Title: SCRG1 (SCRG1 protein) in Bos taurus

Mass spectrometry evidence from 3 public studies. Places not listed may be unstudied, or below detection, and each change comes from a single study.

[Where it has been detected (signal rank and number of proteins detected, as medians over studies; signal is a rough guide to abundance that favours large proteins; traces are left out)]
vitreous humor | #480 of 1200 (1 study)
sperm | #1600 of 2500 (1 study)

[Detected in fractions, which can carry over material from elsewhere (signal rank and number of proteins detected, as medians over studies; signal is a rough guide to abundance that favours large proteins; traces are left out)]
articular cartilage, culture medium | #32 of 470 (1 study)

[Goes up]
culture medium of knee articular cartilage explants from 1-2-week-old calves; dexamethasone vs none, both with cytokines: 2.2× (n=3)
culture medium of knee articular cartilage explants from 1-2-week-old calves; dexamethasone vs none, both with injury plus cytokines: 2.9× (n=3)

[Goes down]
culture medium of knee articular cartilage explants from 1-2-week-old calves; TNFα/IL-6/sIL-6R cytokines vs untreated: 4.6× (n=3)
culture medium of knee articular cartilage explants from 1-2-week-old calves; injury plus cytokines vs untreated: 3.4× (n=3)